Homo sapiens UBXN6 – UBX domain-containing protein 6 (entries 1 to 208 of 624)

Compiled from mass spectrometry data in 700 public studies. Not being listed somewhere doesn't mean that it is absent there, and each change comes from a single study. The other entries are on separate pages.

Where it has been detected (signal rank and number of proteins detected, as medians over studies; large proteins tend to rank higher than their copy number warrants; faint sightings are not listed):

• sensorimotor cortex  no. 370 of 3200 (1 study)
• middle temporal gyrus  no. 390 of 3200 (1 study)
• prefrontal cortex  no. 1000 of 8500 (1 study)
• premotor cortex  no. 680 of 3700 (1 study)
• perirhinal cortex  no. 810 of 4900 (1 study)
• Flp-In 293 cells  no. 1100 of 7700 (1 study)
• anterior lens capsule  no. 910 of 5500 (1 study)
• pancreatic stroma  no. 910 of 5300 (1 study)
• entorhinal cortex  no. 900 of 4800 (1 study)
• exocrine pancreas parenchyma  no. 1000 of 5900 (1 study)
• CA1 region of hippocampus  no. 950 of 5300 (1 study)
• temporal cortex  no. 910 of 4800 (2 studies, 850 to 980)
• DAOY cells  no. 1100 of 7000 (1 study)
• endothelial colony forming cells  no. 1300 of 8300 (1 study)
• head and neck squamous cell carcinoma tumor  no. 1400 of 9200 (1 study)
• blood  no. 860 of 3400 (1 study)
• hippocampus  no. 950 of 4100 (4 studies, 890 to 1200)
• sperm  no. 870 of 3300 (8 studies, middle half 730 to 1000)
• LNCaP AI cells  no. 1300 of 6700 (1 study)
• HEK293 Flp-In cells  no. 1400 of 8400 (1 study)
• frontal cortex  no. 930 of 3500 (4 studies, 640 to 2800)
• bronchoalveolar lavage fluid  no. 1100 of 4600 (1 study)
• parietal cortex  no. 1100 of 3700 (1 study)
• bone marrow reticulocytes  no. 760 of 1700 (1 study)
• SNU-387 cells  no. 1500 of 6300 (2 studies, 720 to 2200)
• nasal mucosa  no. 1200 of 4000 (1 study)
• cardiac fibroblasts  no. 1300 of 3900 (1 study)
• prostate tumor orthograft (Homo sapiens with Mus musculus)  no. 1100 of 3000 (1 study)
• coronary artery smooth muscle cells  no. 1200 of 3600 (2 studies, 770 to 1700)
• heart left ventricle  no. 1700 of 6800 (2 studies, 1200 to 2100)
• brain  no. 1400 of 4700 (5 studies, 1000 to 3200)
• TT cells  no. 1800 of 8100 (1 study)
• reticulocytes  no. 700 of 1200 (1 study)
• dentate gyrus  no. 1400 of 4900 (1 study)
• cultured adipocytes  no. 1600 of 6000 (1 study)
• osteoblasts  no. 1800 of 7100 (1 study)
• skin organoid epidermis  no. 1800 of 7100 (1 study)
• myotubes  no. 1500 of 4800 (1 study)
• articular chondrocytes  no. 1800 of 7200 (1 study)
• microglia  no. 1800 of 7200 (1 study)
• medulloblastoma tumor  no. 1900 of 8300 (1 study)
• LPS141 cells  no. 1700 of 6600 (1 study)
• NCI-H929 cells  no. 2000 of 8500 (1 study)
• HMy2.C1R cells  no. 1900 of 7700 (1 study)
• iris  no. 1200 of 2800 (1 study)
• Purkinje cells  no. 1300 of 3400 (1 study)
• occipital cortex  no. 1400 of 3800 (1 study)
• blood platelets  no. 1300 of 3700 (2 studies, 930 to 1800)
• synovial fibroblasts  no. 1700 of 6000 (1 study)
• kidney tubulointerstitium  no. 1800 of 6800 (1 study)
• OPM-2 cells  no. 2000 of 8100 (1 study)
• adrenal gland  no. 1900 of 6900 (2 studies, 1400 to 2300)
• skeletal muscle  no. 1400 of 3900 (2 studies, 1400 to 1500)
• dental pulp stem cells  no. 1500 of 4400 (1 study)
• tear fluid  no. 1300 of 3200 (2 studies, 980 to 1600)
• skeletal muscle myotubes  no. 1400 of 3400 (2 studies, 1000 to 1700)
• cerebral cortex  no. 1700 of 5500 (5 studies, 1000 to 4300)
• amygdala  no. 970 of 1700 (1 study)
• NCI-H660 cells  no. 2300 of 9500 (1 study)
• cerebellum  no. 1400 of 3700 (5 studies, 560 to 1800)
• UT-7 cells  no. 1800 of 5900 (1 study)
• HFFF-TERT fibroblasts (Homo sapiens with human cytomegalovirus)  no. 1800 of 5800 (1 study)
• cancer-associated fibroblasts  no. 2000 of 6700 (2 studies, 1800 to 2200)
• white matter  no. 1300 of 3100 (4 studies, 620 to 1500)
• retinal pigment epithelium  no. 2100 of 7100 (1 study)
• organotypic epidermis  no. 2000 of 6700 (1 study)
• SK-MEL-28 cells  no. 2600 of 11000 (1 study)
• cartilage chondrocytes  no. 1400 of 3100 (1 study)
• myoblasts  no. 1500 of 3400 (1 study)
• Tig120 fibroblasts  no. 1500 of 3500 (1 study)
• prostate  no. 1800 of 4700 (2 studies, 1500 to 2000)
• subcutaneous adipose tissue  no. 1800 of 4800 (2 studies, 1600 to 2000)
• pheochromocytoma cells  no. 1600 of 3600 (1 study)
• monocyte-derived macrophages  no. 2000 of 5700 (5 studies, 1900 to 3200)
• paraganglioma  no. 1500 of 3500 (1 study)
• bone marrow mesenchymal stem cells  no. 2000 of 5500 (2 studies, 1700 to 2200)
• hippocampal graft (Homo sapiens with Mus musculus)  no. 2300 of 7600 (1 study)
• myoblasts (Homo sapiens with Zika virus)  no. 1500 of 3300 (1 study)
• epidermis  no. 1300 of 2400 (2 studies)
• temporal lobe  no. 1700 of 3800 (1 study)
• medulloblastoma  no. 2400 of 7700 (2 studies, 1900 to 2900)
• substantia nigra  no. 1900 of 5000 (2 studies, 1900 to 2000)
• iPSC-derived neuronal cells  no. 2400 of 7600 (1 study)
• HCA2 fibroblasts  no. 1200 of 2000 (1 study)
• olfactory bulb  no. 1500 of 3000 (2 studies, 1000 to 2000)
• A375R cells  no. 2100 of 5600 (1 study)
• kidney organoids  no. 1800 of 4200 (1 study)
• urinary bladder  no. 1900 of 4600 (1 study)
• glioblastoma tumor  no. 1600 of 3100 (1 study)
• LS180 cells  no. 2900 of 11000 (1 study)
• glioblastoma cells  no. 2300 of 6800 (4 studies, 2100 to 2600)
• synovial membrane  no. 2300 of 7000 (1 study)
• dermal fibroblasts  no. 2100 of 5700 (8 studies, middle half 2000 to 2500)
• JJN-3 cells  no. 2600 of 8400 (1 study)
• prostate cancer organoids  no. 2400 of 7100 (1 study)
• intestinal epithelial cell monolayers  no. 2100 of 5500 (1 study)
• giant cell tumor of bone cells  no. 2400 of 7000 (1 study)
• skin  no. 1900 of 4700 (5 studies, 1600 to 2800)
• right atrium  no. 2100 of 5200 (2 studies, 1900 to 2200)
• lung microvascular endothelial cells  no. 1900 of 4600 (1 study)
• brainstem  no. 1800 of 4000 (1 study)
• pericytes  no. 2300 of 6500 (1 study)
• iPSC-derived neural cells  no. 2600 of 8300 (1 study)
• left atrial appendage  no. 1300 of 2200 (1 study)
• iPSC-derived retinal pigment epithelium  no. 2500 of 7600 (1 study)
• COR-L24 cells  no. 2700 of 8500 (1 study)
• left atrium  no. 2100 of 5300 (1 study)
• skin tumor  no. 2400 of 6500 (1 study)
• BJ fibroblasts  no. 1500 of 2500 (1 study)
• high-grade glioma  no. 2000 of 4600 (1 study)
• kidney tubular epithelial cells  no. 2800 of 9200 (1 study)
• pancreatic tumor  no. 2700 of 8200 (2 studies, 2200 to 3200)
• LP-1 cells  no. 2700 of 8100 (1 study)
• monocytes  no. 1900 of 3900 (1 study)
• SaOS-2 cells  no. 2500 of 7000 (1 study)
• hTERT RPE-1 cells  no. 2500 of 7100 (3 studies, 1900 to 2700)
• SK-OV-3 cells  no. 1900 of 3900 (2 studies, 1600 to 2100)
• lung tumor  no. 2400 of 6600 (3 studies, 2400 to 4300)
• Hs 578T cells  no. 2200 of 5600 (2 studies, 2000 to 2500)
• infrarenal aorta  no. 1400 of 2300 (1 study)
• adipose-derived stem cells  no. 1700 of 3100 (1 study)
• granulosa cells  no. 2200 of 5200 (2 studies, 2100 to 2300)
• peripheral blood mononuclear cells  no. 2400 of 6100 (4 studies, 2100 to 2700)
• pericytes (Homo sapiens with Severe acute respiratory syndrome coronavirus 2)  no. 2500 of 6500 (1 study)
• mesenchymal stem cells  no. 2500 of 6900 (2 studies, 2300 to 2800)
• pericytes (Homo sapiens with Human immunodeficiency virus 1 with Severe acute respiratory syndrome coronavirus 2)  no. 2500 of 6500 (1 study)
• cardiac microtissue  no. 1800 of 3300 (1 study)
• cortical organoids  no. 2100 of 4900 (3 studies, 1500 to 3200)
• LS1034 cells  no. 2700 of 7900 (1 study)
• ARPE-19 cells  no. 2500 of 6600 (2 studies, 2400 to 2500)
• thyroid gland  no. 2000 of 4100 (2 studies, 1600 to 2300)
• HFFF2 cells  no. 2500 of 6700 (1 study)
• kidney tubules  no. 2200 of 5000 (1 study)
• aortic valve  no. 1900 of 3800 (1 study)
• left ventricle myocardium  no. 1600 of 2800 (1 study)
• pancreas  no. 2400 of 6200 (3 studies, 2300 to 2600)
• SK-N-SH cells (Homo sapiens with Severe acute respiratory syndrome coronavirus 2)  no. 2100 of 4600 (1 study)
• NIH:OVCAR-3 cells  no. 2200 of 4900 (1 study)
• BT-474 cells  no. 2700 of 7300 (2 studies, 2400 to 3000)
• differentiated neurons  no. 1800 of 3200 (1 study)
• stem cell-derived cardiomyocyte aggregates  no. 2000 of 4000 (1 study)
• MDA-MB-468 cells  no. 2900 of 8800 (2 studies, 2300 to 3500)
• melanoma  no. 2700 of 7300 (3 studies, 1700 to 2900)
• skin fibroblasts  no. 2100 of 4300 (6 studies, 1300 to 2700)
• iPSC-derived cortical neurons  no. 2300 of 5500 (2 studies, 2200 to 2400)
• endothelial cells  no. 2100 of 4300 (1 study)
• soleus muscle  no. 1900 of 3600 (1 study)
• T cells  no. 2000 of 4200 (2 studies, 1300 to 2800)
• trigeminal ganglion  no. 1500 of 2300 (1 study)
• NCI-H292 cells  no. 2500 of 6000 (1 study)
• bone marrow mesenchymal stromal cells  no. 2200 of 4800 (2 studies, 1900 to 2600)
• dermis  no. 1600 of 2500 (2 studies)
• bronchial epithelial cells  no. 2200 of 4600 (2 studies, 2100 to 2200)
• LNCaP cells  no. 2500 of 6300 (5 studies, 1300 to 2900)
• intestinal organoid monolayers (Homo sapiens with microbial community)  no. 2600 of 6300 (1 study)
• esophagus  no. 2500 of 5800 (3 studies, 1300 to 4100)
• foreskin fibroblasts  no. 2300 of 5100 (2 studies, 1800 to 2800)
• U251 cells  no. 2400 of 5400 (3 studies, 1800 to 3000)
• iPSC-derived microglia  no. 2600 of 6700 (2 studies, 2500 to 2800)
• platelets  no. 1900 of 3500 (3 studies, 1200 to 2000)
• epidermis of skin equivalent  no. 2000 of 3700 (1 study)
• MRC-5 cells  no. 2500 of 5900 (1 study)
• left ventricle  no. 2300 of 5000 (5 studies, 1900 to 2700)
• iPSC-derived midbrain dopaminergic neurons  no. 2700 of 6800 (2 studies, 2100 to 3300)
• gingival fibroblasts (Homo sapiens with Human alphaherpesvirus 1)  no. 2400 of 5200 (1 study)
• UPMM2 cells  no. 1800 of 3000 (1 study)
• cultured breast cell line  no. 2800 of 6900 (1 study)
• bronchial epithelial cells (Homo sapiens with Severe acute respiratory syndrome coronavirus 2)  no. 2400 of 5400 (1 study)
• SW480 cells  no. 3100 of 8500 (3 studies, 2700 to 3700)
• right ventricle myocardium  no. 1700 of 2600 (1 study)
• enteroids  no. 2700 of 6300 (1 study)
• MRC-5 cells (Homo sapiens with Simian adenovirus Y25 with Severe acute respiratory syndrome coronavirus 2)  no. 2600 of 5900 (1 study)
• testis  no. 2500 of 5700 (1 study)
• SK-N-BE(2) cells  no. 2900 of 7600 (1 study)
• right atrial appendage  no. 2100 of 3900 (1 study)
• ES-2 cells  no. 2300 of 4800 (1 study)
• mammary xenograft tumor (Homo sapiens with Mus musculus)  no. 3000 of 8100 (1 study)
• OVCAR-3 cells  no. 3100 of 8700 (2 studies, 2900 to 3400)
• HT-29 cells  no. 3100 of 8300 (4 studies, 1400 to 4800)
• hepatocytes  no. 2500 of 5200 (1 study)
• placenta barrier model  no. 2800 of 7000 (1 study)
• pancreatic islets  no. 2300 of 4700 (3 studies, 1800 to 2900)
• bronchial epithelial cells (Homo sapiens with Severe acute respiratory syndrome-related coronavirus)  no. 2500 of 5400 (1 study)
• iPSC-derived astrocytes  no. 2800 of 6800 (4 studies, 2500 to 3500)
• jejunal mucosa  no. 2700 of 6400 (1 study)
• MV4-11 cells  no. 2900 of 7000 (4 studies, 2300 to 3100)
• KURAMOCHI cells  no. 2400 of 5100 (1 study)
• pancreatic neuroendocrine neoplasm  no. 2900 of 7000 (1 study)
• cancer cell lines  no. 2900 of 6900 (2 studies, 2600 to 3100)
• meninges  no. 1900 of 3100 (1 study)
• SGBS preadipocytes  no. 1800 of 2600 (1 study)
• interventricular septum  no. 2600 of 5400 (1 study)
• tumor  no. 2700 of 6200 (1 study)
• lentoid bodies  no. 3200 of 8700 (1 study)
• DKFZ-BT66 cells  no. 2600 of 5700 (1 study)
• meibomian gland carcinoma cells  no. 2100 of 3800 (1 study)
• OECM-1 cells  no. 2800 of 6700 (1 study)
• induced neurons  no. 3200 of 8700 (2 studies, 2900 to 3600)
• GAMG cells  no. 2900 of 7000 (2 studies, 2200 to 3700)
• exocrine pancreas  no. 2700 of 5800 (2 studies, 2100 to 3200)
• BT-549 cells  no. 2900 of 7000 (3 studies, 2500 to 5200)
• motor cortex  no. 1900 of 3000 (1 study)
• KGN cells  no. 2200 of 4100 (3 studies, 2000 to 2900)
• colorectal tumor  no. 3500 of 10000 (1 study)
• placenta  no. 1800 of 2500 (1 study)
• breast  no. 2700 of 5900 (1 study)
• 1321N1 cells  no. 3700 of 11000 (1 study)
• tonsil  no. 2500 of 5000 (1 study)